Title: Urine metabolites of Swiss Webster mice mono-colonized with Bacteroides thetaiotaomicron

Germ-free male Swiss Webster mice were colonized with Bacteroides thetaiotaomicron, a common polysaccharide-degrading gut commensal, and kept on standard chow for four weeks. Urine was extracted in methanol. Small molecules were identified by matching retention time and mass to a library of authentic standards.

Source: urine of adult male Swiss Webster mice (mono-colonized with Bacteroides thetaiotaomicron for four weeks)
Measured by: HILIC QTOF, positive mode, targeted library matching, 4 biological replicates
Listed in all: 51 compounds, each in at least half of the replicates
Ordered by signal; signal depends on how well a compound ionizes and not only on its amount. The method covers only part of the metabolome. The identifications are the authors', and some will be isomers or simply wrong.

Creatinine; Choline; 1-Methylnicotinamide; Trigonelline; Creatine; Betaine; N6,N6,N6-Trimethyllysine; 4-Guanidinobutanoic acid; Glycerophosphocholine; Nicotinamide; Taurine; Guanidinoacetic acid; Allo-isoleucine or Isoleucine; Imidazoleacetic acid; N-Acetyllysine; 5-Hydroxyindole; Cytosine; N-Acetylputrescine; beta-Alanine or Sarcosine.
Cadaverine; Tricarballylic acid; Aspartyl-phenylalanine; Histamine; Arginine; Lumichrome; Kynurenic acid; Glutamine; 5-Methylcytosine; Homocitrulline; Ferulic acid; Methionine; Indole-3-acetaldehyde; Phenylalanine; Spermine; 2-Aminophenol; Octanoylglycine; Cortisone; Lysine.
Indolepropionic acid; Histidine; 5-Methoxyindole-3-acetic acid; Adipic acid; Agmatine; Indoleacetic acid; Cystathionine; Hypotaurine; Raffinose; 3,5-Dimethoxyphenol; 3-Hydroxyphenylacetic acid; Linolenic acid; 2-Deoxyglucose or 6-Deoxygalactose.

Creatinine leads the list, followed by choline, 1-methylnicotinamide, trigonelline, creatine and betaine, which are typical major components of mouse urine. 1-Methylnicotinamide and trigonelline are methylated forms of nicotinamide and nicotinic acid that are excreted by the host.